**At3g45740 (Hydrolase family protein / HAD-superfamily protein), Arabidopsis thaliana**

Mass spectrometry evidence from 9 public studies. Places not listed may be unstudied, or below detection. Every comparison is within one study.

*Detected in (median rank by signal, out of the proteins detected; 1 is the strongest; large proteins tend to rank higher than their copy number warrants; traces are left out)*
- cultured cells; #1600 of 2800 (1 study)
- seedling; #3700 of 6100 (3 studies, 3300 to 4000)
- root; #4800 of 7600 (3 studies, 2700 to 4900)
- seed; #4800 of 7800 (1 study)

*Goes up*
- carbon starvation vs control with carbon, in atg5 knockout [Arabidopsis thaliana plants]: quantified only in atg5 carbon starvation (n=4)
- nitrogen starvation vs control with nitrogen, in atg5 knockout [Arabidopsis thaliana plants]: 2.3-fold (n=4)